**Drosophila melanogaster Transmembrane protein 14 homolog (CG5532)**

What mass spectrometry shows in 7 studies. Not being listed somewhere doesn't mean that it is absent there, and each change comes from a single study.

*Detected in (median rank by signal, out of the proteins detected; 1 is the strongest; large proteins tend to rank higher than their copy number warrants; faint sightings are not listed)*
• head: #1500 of 5300 (3 studies, 520 to 3100)
• flight muscle: #1300 of 2200 (1 study)
• prepupa: #2400 of 6900 (1 study)
• testis: #3700 of 5700 (1 study)

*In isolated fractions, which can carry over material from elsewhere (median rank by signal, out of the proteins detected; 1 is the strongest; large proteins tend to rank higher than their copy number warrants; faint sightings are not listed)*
• L2-4 cells, membranes: #930 of 3900 (1 study)
• L2-4 cells, final pellet: #870 of 3300 (1 study)